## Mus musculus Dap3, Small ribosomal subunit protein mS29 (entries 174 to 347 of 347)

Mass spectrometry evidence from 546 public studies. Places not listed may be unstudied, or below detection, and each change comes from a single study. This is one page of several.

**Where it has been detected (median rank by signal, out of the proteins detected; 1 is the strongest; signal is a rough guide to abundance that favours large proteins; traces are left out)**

* subcutaneous white adipose tissue | #2800 of 6100 (3 studies, 1800 to 4000)
* round spermatids | #2800 of 6100 (2 studies, 2400 to 3300)
* bone marrow pro/pre-B cells | #2400 of 4200 (1 study)
* bone marrow inflammatory monocytes | #3000 of 6700 (1 study)
* glomeruli | #3700 of 9700 (1 study)
* brain endothelial cells | #2800 of 5500 (3 studies, 1900 to 3300)
* cortical neurons (Mus musculus with West Nile virus) | #2600 of 4800 (1 study)
* preosteoclasts | #2800 of 5600 (1 study)
* muscle stem cells | #3100 of 6900 (1 study)
* cancer-associated fibroblasts | #2800 of 5500 (1 study)
* naive CD4+ T cells | #2400 of 3800 (2 studies, 2000 to 2800)
* cultured microglia | #3200 of 7000 (1 study)
* dorsal root ganglion | #3700 of 8800 (2 studies, 3500 to 3900)
* striatum | #3000 of 5700 (5 studies, 2500 to 4300)
* marginal zone B cells | #2800 of 4900 (1 study)
* splenic marginal zone B cells | #2800 of 4900 (1 study)
* cortico-hippocampal neurons | #2400 of 3800 (1 study)
* GT1-7 cells | #2400 of 3700 (1 study)
* peritoneal macrophages | #3300 of 6800 (1 study)
* pancreatic islets | #3700 of 8400 (3 studies, 3300 to 4500)
* bone marrow-derived macrophages | #3200 of 6300 (6 studies, 2200 to 3600)
* hippocampal CA pyramidal cell layer | #2500 of 3800 (1 study)
* cortex | #3400 of 6700 (1 study)
* cerebellum | #3400 of 6700 (4 studies, 3100 to 4400)
* tenocytes | #3300 of 6200 (1 study)
* inhibitory forebrain neurons | #2600 of 3800 (1 study)
* nucleus accumbens | #3100 of 5400 (1 study)
* lung tumor | #3000 of 5000 (2 studies, 2800 to 3200)
* midbrain | #3000 of 5100 (1 study)
* pericytes | #3000 of 5000 (1 study)
* spinal cord macrophages | #3900 of 8400 (1 study)
* bone marrow monocytes | #2700 of 4100 (1 study)
* glomerulus | #3100 of 5100 (4 studies, 1900 to 3900)
* paw skin | #3600 of 6900 (2 studies, 3400 to 3800)
* thalamus | #4100 of 8800 (1 study)
* alveolar macrophages | #2800 of 4000 (1 study)
* pancreas | #3800 of 7400 (2 studies, 3500 to 4200)
* neural retina | #3500 of 6200 (2 studies, 3300 to 3700)
* Paneth cells | #3000 of 4600 (1 study)
* calvarial osteoblasts | #3100 of 4800 (1 study)
* lung | #3600 of 6600 (10 studies, middle half 3200 to 4300)
* forebrain excitatory neurons | #3100 of 4700 (1 study)
* microglia | #3900 of 7400 (3 studies, 1700 to 5500)
* Paneth cells (Mus musculus with Salmonella enterica) | #3100 of 4600 (1 study)
* calvaria | #3100 of 4600 (1 study)
* thoracic aorta | #4100 of 7900 (1 study)
* peritoneal exudate cells | #3200 of 4700 (1 study)
* retina | #3700 of 6100 (5 studies, 2800 to 4700)
* liver sinusoidal endothelial cells | #4100 of 6500 (1 study)
* pelvis | #4000 of 6100 (1 study)
* γδT17 cells | #4000 of 6100 (1 study)
* forearm bone | #4100 of 6400 (1 study)
* femur | #4200 of 6200 (1 study)
* lung fibroblasts | #4800 of 7100 (1 study)
* sciatic nerve | #4800 of 7000 (3 studies, 4400 to 5000)

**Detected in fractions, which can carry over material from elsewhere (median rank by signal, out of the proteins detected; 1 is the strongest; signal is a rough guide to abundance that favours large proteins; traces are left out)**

* kidney tubular epithelial cells, mitochondria | #260 of 1400 (1 study)
* neocortex, 80S ribosomes | #380 of 2200 (1 study)
* brown adipose tissue, mitochondria | #570 of 4300 (1 study)
* macrophages, ribosomes | #340 of 1400 (1 study)
* heart, mitochondria | #380 of 1700 (3 studies, 290 to 420)
* mesothelial cells, membranes | #770 of 6000 (1 study)
* neocortex, polysomes | #450 of 2000 (1 study)
* kidney, mitochondria | #430 of 1600 (1 study)
* brown adipocytes, mitochondria | #610 of 3200 (1 study)
* heart left ventricle, soluble fraction | #720 of 3800 (1 study)
* small intestinal epithelial cells, membranes | #970 of 6400 (1 study)
* primary hepatocytes, insoluble fraction | #580 of 2200 (1 study)
* bone marrow, membranes | #1200 of 8500 (1 study)
* heart, decellularized extracellular matrix | #690 of 2600 (1 study)
* hepatic stellate cells, membranes | #860 of 3900 (1 study)
* retina photoreceptor segments, photoreceptor segments | #890 of 3000 (1 study)
* heart, membranes | #1200 of 4900 (1 study)
* embryonic stem cells, nucleus | #1400 of 6700 (1 study)
* GT1-7 cells, light organelle pellet | #1000 of 3500 (1 study)
* embryonic fibroblasts, membranes | #1100 of 3700 (1 study)
* C2C12 cells, cytoplasm | #1500 of 6900 (1 study)
* gastrocnemius muscle, soluble fraction | #1200 of 4300 (1 study)
* liver, cytoplasm | #1600 of 6600 (1 study)
* cortical neuron soma, soma | #1500 of 5800 (1 study)
* kidney, nuclear extract | #1900 of 7200 (1 study)
* liver, nuclear extract | #1900 of 6500 (1 study)
* cerebral cortex, synaptosomes | #2300 of 8100 (1 study)
* hippocampus, synaptosomes | #2400 of 8100 (1 study)

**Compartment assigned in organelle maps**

* mitochondrion | cortical neurons, E14TG2a cells

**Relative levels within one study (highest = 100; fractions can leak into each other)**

* liver mitochondria 100, kidney mitochondria 43, brown adipose tissue mitochondria 35, heart mitochondria 14
* left ventricle 100, right ventricle 91, left atrium 53, right atrium 42
* kidney 100, thymus 28, spleen 20, lung 16
* blastocyst 100, morula 32, 8-cell embryo 31, late 1-cell embryo 25, down to 4-cell embryo 13
* BV-2 cells 100, cultured microglia 38, microglia 9
* heart 100, kidney 93, large intestine 74, small intestine 68, down to lung 20
* fractions of neural stem cells: nucleus 100, whole 73, cytosol 39
* fractions of 4T1 cells: motile vesicles 100, blebbisomes 86, 2800 g pellet 14, large extracellular vesicles 5, down to small extracellular vesicles 1

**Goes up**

* LPS + IL-4 stimulation vs naive [primary B cells from mouse lymph nodes, activated in culture]: 2.4× (n=3)
* anti-CD40 + IL-4 (40 h) vs naive [B cells purified from lymph nodes of adult C57BL/6 mice]: 1.9× (n=3)
* anti-IgM (40 h) vs naive [B cells purified from lymph nodes of adult C57BL/6 mice]: 2× (n=3)
* anti-IgM + anti-CD40 (40 h) vs naive [B cells purified from lymph nodes of adult C57BL/6 mice]: 2.3× (n=3)
* anti-IgM + anti-CD40 + IL-4 (40 h) vs naive [B cells purified from lymph nodes of adult C57BL/6 mice]: 2× (n=3)
* anti-IgM + IL-4 (40 h) vs naive [B cells purified from lymph nodes of adult C57BL/6 mice]: 1.9× (n=3)
* blastocyst vs full-grown oocyte [blastocysts from C57BL/6J female x PWK/PhJ male mice, cultured in vitro from 8-cell embryos vs full-grown oocytes of C57BL/6J female mice]: 3.2× (n=2)
* Compound 27 Elovl1 inhibitor (7 days) vs vehicle [membrane fraction of bone marrow cells from INR leukemic mice co-cultured with bone marrow endothelial cells]: 2× (n=3)
* Candida albicans infection (5 days) vs PBS injection [flow-sorted bone marrow neutrophils of adult mice]: 2.6× (n=3)
* CD3/CD28 stimulation for 48 h vs not stimulated, Foxk1 knockout [CD8+ T cells from wild-type mice]: 1.7× (n=4)
* CYLD-deficient vs wild-type, day 3 of reprogramming [mouse embryonic fibroblasts and early iPSC colonies during reprogramming with Yamanaka factors]: 1.6× (n=3)
* CYLD-deficient vs wild-type, day 4 of reprogramming [mouse embryonic fibroblasts and early iPSC colonies during reprogramming with Yamanaka factors]: 1.8× (n=3)
* day 3 vs day 0 of reprogramming, CYLD-deficient [mouse embryonic fibroblasts and early iPSC colonies during reprogramming with Yamanaka factors]: 1.5× (n=3)
* Lonp1 siRNA knockdown (48 h) vs non-targeting siRNA [immortalized mouse embryonic fibroblasts]: 1.7× (n=3)
* Clpp knockout plus Lonp1 knockdown vs control [immortalized mouse embryonic fibroblasts]: 1.8× (n=3)
* COX10 knockout vs wild type [gastrocnemius muscle of adult male mice]: 2.4× (n=3)
* cardiac-specific Cox10 knockout vs wild type [heart of young mice]: 1.4× (n=5)
* Mterf4 knockout vs control [Percoll-purified mitochondria from hearts of mice]: 3.9× (n=4)
* Lrpprc knockout vs control [Percoll-purified mitochondria from hearts of mice]: 2.5× (n=3)
* Lrpprc knockout vs control at 7 weeks of age [Percoll-purified mitochondria from hearts of mice]: 1.7× (n=4)
* Foxn1 overexpression vs GFP control, both in normoxia [cultured mouse keratinocytes co-cultured with dermal fibroblasts]: 1.5×
* Foxn1 overexpression vs GFP control, both in hypoxia [cultured mouse keratinocytes co-cultured with dermal fibroblasts]: 1.6×
* 4 weeks vs 1 week of age [kidney of C57BL/6J mice]: 1.6× (n=10)
* liver-specific Lonp1 knockout vs wild type [liver of mice]: 2.3× (n=3)
* 4F mini-oocytes (day 21) vs in vivo fully grown oocytes [oocyte-like cells (mini-oocytes) induced in culture from mouse embryonic stem cells vs fully grown oocytes collected from ovaries of mice]: 3.5× (n=3)
* 8F mini-oocytes (day 21) vs in vivo fully grown oocytes [oocyte-like cells (mini-oocytes) induced in culture from mouse embryonic stem cells vs fully grown oocytes collected from ovaries of mice]: 3.6× (n=3)
* 24 h activation with anti-CD3/CD28 vs resting, young mice [naive CD4+ T cells purified from spleens of mice]: 1.9× (n=3)
* beta-cell Vps41 knockout vs floxed control [pancreatic islets of female mice]: 1.6× (n=3)
* 24 h 2D culture of primary hepatocytes vs whole liver [primary hepatocytes isolated from liver of adult male C57BL/6NTac mice and 2D-cultured vs liver of adult male C57BL/6NTac mice]: 2.8× (n=8)
* cold (5 °C) vs thermoneutral (30 °C), 3 weeks [subcutaneous white adipose tissue of male C57BL/6J mice]: 2.6× (n=5)
* 5% protein vs 20% protein diet, both high-carbohydrate, wild type [white adipose tissue of mice]: 2× (n=4)

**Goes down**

* obese vs lean mice, ultracentrifugation-isolated AdEVs [adipocyte-derived extracellular vesicles from epididymal white adipose tissue of male C57BL/6J mice, isolated by ultracentrifugation]: 2.2× (n=4)
* mTOR inhibitor (5 days) vs normal E4.5 [single pre-implantation mouse embryos]: 1.6× (n=4)
* Usp30 knockout vs wild type, IL-2 maintained [in vitro activated cytotoxic T lymphocytes from mouse, maintained in IL-2]: 4.1× (n=4)
* Usp30 knockout vs wild type, both restimulated with anti-CD3 for 4.5 h [in vitro activated cytotoxic T lymphocytes from mouse, maintained in IL-2]: 3.3× (n=4)
* Usp30 knockout vs wild type, both restimulated with anti-CD3 for 4.5 h plus cycloheximide [in vitro activated cytotoxic T lymphocytes from mouse, maintained in IL-2]: 4.9× (n=4)
* cycloheximide vs none, during 4.5 h anti-CD3 restimulation, Usp30 knockout [in vitro activated cytotoxic T lymphocytes from mouse, maintained in IL-2]: 1.6× (n=4)
* 1.5 mM IMT (48 h) vs untreated control [mouse embryonic fibroblasts]: 5.8× (n=4)
* Ssbp1 knockout vs control [ultrapure mitochondria isolated from hearts of 17-week-old mice]: 1.4× (n=5)
* heterozygous Chchd10 mutant knock-in vs wild type [heart tissue of mice]: 1.5× (n=4)
* Polrmt knockout vs control [Percoll-purified mitochondria from hearts of mice]: 10× (n=9)
* Twnk knockout vs control [Percoll-purified mitochondria from hearts of mice]: 3.5× (n=3)
* day 4 neutrophils vs day 0 progenitors, control cells [neutrophils differentiated from mouse Hoxb8 cells for 4 days vs mouse Hoxb8 cell-derived progenitors, before differentiation]: 1.6× (n=3)
* Pam3CSK4 priming then transfected Kdo2-lipid A vs untreated [immortalized bone-marrow-derived macrophages from mice]: 1.7× (n=3)
* Pam3CSK4 priming then transfected lipid IVa vs untreated [immortalized bone-marrow-derived macrophages from mice]: 3.2× (n=3)
* LPS (24 h) vs untreated [immortalized mouse macrophages (wild type)]: 1.6× (n=3)
* unilateral ureteral obstruction vs sham operation [kidney of adult mice]: 6.3× (n=5)
* SEKI melanoma xenograft cachexia vs tumour-free controls, females [liver of BALB/c nude mice]: 1.6× (n=2)
* IMT vs vehicle, both on a chow diet [liver tissue of adult male C57BL/6N mice on a chow diet]: 3.6× (n=3)
* IMT vs vehicle, both on a high-fat diet [liver tissue of adult male C57BL/6N mice on a high-fat diet]: 3.9× (n=3)
* IMT vs vehicle, both on a chow diet [ultrapure mitochondria isolated from liver of adult male C57BL/6N mice on a chow diet]: 4.7× (n=3)
* IMT vs vehicle, both on a high-fat diet [ultrapure mitochondria isolated from liver of adult male C57BL/6N mice on a high-fat diet]: 4× (n=3)
* hepatocyte-specific Atg7 knockout vs control [cytoplasmic fraction of livers from 3-month-old C57BL/6 mice]: 1.7×
* low arginine vs normal arginine medium, both with GCN2iB [mouse MBEC4 brain microvascular endothelial cells]: 1.5× (n=3)
* postnatal day 15 vs day 10 [oocytes isolated from mouse ovaries]: 2.4× (n=6)
* Pkp2 conditional knockout vs control [right ventricle of mice]: 1.5× (n=5)
* CAG-TFAM overexpression vs control [skeletal muscle of C57BL/6N mice]: 4.8× (n=4)

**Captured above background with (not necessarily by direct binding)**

* Mta3-FLAG pull-down vs untagged control pull-down [anti-FLAG pull-downs from nuclear extracts of mouse E14 embryonic stem cells]: 2.2× (n=3, technical repeats)
* let-7c pull-down vs negative control RNA pull-down [RNA pull-downs from mouse Neuro-2a cells]: quantified only in let-7c (n=3)
* NET RNA probe pull-down vs FLUC RNA probe pull-down [lysates of differentiated mouse Neuro-2a cells]: 2.1× (n=4)
* TurboID-TTP pull-down vs TurboID alone, both after LPS for 4 h [streptavidin pull-downs of biotinylated proteins from mouse RAW264.7 macrophage cells expressing TurboID]: 2.3× (n=3)
* TurboID-TTP pull-down vs TurboID alone, both after epoxomicin for 4 h [streptavidin pull-downs of biotinylated proteins from mouse RAW264.7 macrophage cells expressing TurboID]: quantified only in TurboID-TTP Epox (n=3)

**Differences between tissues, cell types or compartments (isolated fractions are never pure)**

* MoVes vs small EVs [extracellular vesicles from mouse 4T1 breast cancer cells]: 180× higher (n=3)
* MoVes vs large EVs [extracellular vesicles from mouse 4T1 breast cancer cells]: 16× higher (n=3)
* CD11b-high vs CD11b-low precursors, both from control mice [Mus musculus bone marrow monocytes]: 1.6× lower (n=4)
* heart vs brown adipose tissue [Mus musculus mitochondria]: 2.2× lower (n=5)
* kidney vs liver [Mus musculus mitochondria]: 2.2× lower (n=5)
* kidney vs brain [Mus musculus]: 1.5× higher (n=2)
* left atrium vs left ventricle [heart tissue of mice]: 1.9× lower (n=3)
* liver vs heart [Mus musculus mitochondria]: 6.3× higher (n=5)
* liver vs brain [Mus musculus]: 1.4× higher (n=2)
* lung vs kidney [Mus musculus]: 6.6× lower (n=3)
* lung vs liver, ZT7 [Mus musculus nuclear extract]: 2.5× lower (n=3)
* lung vs liver, ZT10 [Mus musculus nuclear extract]: 4.3× lower (n=3)
* nucleus vs cytosol [mouse neural stem cells]: 2.2× higher (n=4)
* preCFU-E vs preMegE, both wild type [Mus musculus]: 1.9× higher (n=3)
* outer nuclear layer vs photoreceptor segments, in control mice [Mus musculus]: 43× lower (n=6)
* right atrium vs right ventricle [heart tissue of mice]: 2.2× lower (n=3)
* epithelial cell-enriched fraction vs whole jejunum tissue [Mus musculus]: 1.8× higher (n=9)
* exosomes vs parental cell lysate [Mus musculus T-cell blasts]: 2.9× lower (n=3)
* tendon vs central muscle [soleus muscle of mice, dissected into parts]: 2.3× lower (n=4)
* tendon vs muscle-tendon junction [soleus muscle of mice, dissected into parts]: 2.6× lower (n=4)